## Homo sapiens SLC12A3, Solute carrier family 12 member 3

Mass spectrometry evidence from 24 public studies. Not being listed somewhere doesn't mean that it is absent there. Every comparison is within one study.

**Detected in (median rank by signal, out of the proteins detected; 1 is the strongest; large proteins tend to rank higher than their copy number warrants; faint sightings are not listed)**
- urine  rank 710 of 2000 (7 studies, 450 to 1700)
- kidney  rank 1400 of 4700 (2 studies, 1100 to 1700)
- kidney tubules  rank 1700 of 5000 (1 study)
- kidney tubulointerstitium  rank 2100 of 6800 (1 study)
- cervical squamous cell carcinoma cells  rank 2100 of 6300 (1 study)
- kidney cortex  rank 3200 of 6200 (1 study)

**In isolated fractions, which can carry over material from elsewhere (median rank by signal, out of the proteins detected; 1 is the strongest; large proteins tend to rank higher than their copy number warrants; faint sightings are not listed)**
- urine, extracellular vesicles  rank 130 of 1000 (8 studies, middle half 100 to 170)

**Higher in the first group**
- term vs second trimester gestation [extracellular vesicles isolated from human amniotic fluid]: 5.7x (n=6)
- 500 nM decitabine vs untreated [human SKOV3-IP1 ovarian cancer cells]: quantified only in decitabine (n=3)

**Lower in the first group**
- iPSC 201B7 vs parental dermal fibroblasts [human induced pluripotent stem cells 201B7 vs human dermal fibroblasts HDF1388 in culture]: quantified only in Fibroblasts (n=3)
- CKD stage 5 vs healthy controls [urine of adult people]: 7.1x (n=6)
- CKD stage 5 vs CKD stage 1 [urine of adult people]: 4.9x (n=9)